Proteins labelled by a photoaffinity xanthocillin probe in the Acinetobacter baumannii ATCC 19606 cytosolic fraction

A photo-crosslinkable, clickable xanthocillin probe (XPP) or solvent was applied to A. baumannii cells, and samples were UV-irradiated to covalently trap nearby proteins. Cells were separated into cytosolic and membrane fractions. Probe-linked proteins in the cytosolic fraction were clicked to biotin azide and enriched on avidin beads. Xanthocillin X is an isonitrile antibiotic thought to act by binding heme.

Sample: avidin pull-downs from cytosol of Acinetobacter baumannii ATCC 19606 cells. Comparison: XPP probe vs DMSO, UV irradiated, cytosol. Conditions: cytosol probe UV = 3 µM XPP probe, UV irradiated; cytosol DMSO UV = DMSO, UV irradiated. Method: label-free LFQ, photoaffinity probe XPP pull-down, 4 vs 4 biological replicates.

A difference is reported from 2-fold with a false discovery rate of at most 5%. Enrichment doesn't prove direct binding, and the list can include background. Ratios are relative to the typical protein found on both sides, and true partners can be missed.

Of 863 proteins tested, 34 were enriched.

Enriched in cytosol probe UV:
SCP2 domain-containing protein (HMPREF0010_02076): 330x
Glyoxalase family protein (HMPREF0010_02779): 91x
Uncharacterized protein (HMPREF0010_02166): 53x
Putative toxin-antitoxin system, toxin component (HMPREF0010_02800): 15x
Uncharacterized protein (HMPREF0010_02365): 6.8x
Transcriptional regulator, HxlR family (HMPREF0010_00326): 3.9x
Glutathione S-transferase, N-terminal domain protein (HMPREF0010_01835): 3.6x
OmpA family protein (HMPREF0010_03158): 3.3x
Acetyl-CoA acetyltransferase (HMPREF0010_02770): 3.1x
Uncharacterized protein (HMPREF0010_03695): 2.8x
Uncharacterized protein (HMPREF0010_02049): 2.8x
SCP-2 sterol transfer family protein (HMPREF0010_03449): 2.7x
Putative betaine-aldehyde dehydrogenase (HMPREF0010_01491): 2.6x
Aminopyrimidine aminohydrolase (HMPREF0010_03544): 2.5x
Catalase-peroxidase (katG): 2.4x
Outer membrane protein Omp38 (omp38): 2.3x
Uncharacterized protein (HMPREF0010_00610): 2.2x
Fe/S biogenesis protein NfuA (yhgI): 2.2x
Quinolinate synthase A (nadA): 2.1x
Uncharacterized protein (HMPREF0010_02675): 2.1x

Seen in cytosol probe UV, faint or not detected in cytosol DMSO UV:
Activator of Hsp90 ATPase homologue 1/2-like C-terminal domain-containing protein (HMPREF0010_01532): 4/4 replicates
Catalase domain-containing protein (HMPREF0010_00604): 4/4 replicates
Uncharacterized protein (HMPREF0010_02594): 4/4 replicates
Organic hydroperoxide resistance protein OhrB (ohrB): 4/4 replicates
Uncharacterized protein (HMPREF0010_03516): 4/4 replicates
Transcriptional regulator, Fur family (HMPREF0010_03193): 4/4 replicates
Carbapenem susceptibility porin CarO (HMPREF0010_03537): 4/4 replicates
START domain protein (HMPREF0010_03392): 4/4 replicates
Outer membrane porin, OprD family (HMPREF0010_02015): 4/4 replicates
Uncharacterized protein (HMPREF0010_01535): 4/4 replicates
Peptidylprolyl isomerase (HMPREF0010_00742): 4/4 replicates
Signal peptide peptidase SppA, 36K type (sppA): 4/4 replicates
RDD family protein (HMPREF0010_00176): 4/4 replicates
Glutathione S-transferase, N-terminal domain protein (HMPREF0010_00253): 4/4 replicates

Top hits include an SCP2 lipid-transfer domain protein, a glyoxalase family protein and several uncharacterized proteins. Catalase-peroxidase and oxidative stress proteins such as OhrB also appear. Outer membrane porins such as CarO and an OprD-family porin were detected only with probe, which indicates the cytosolic fraction is not free of membrane material.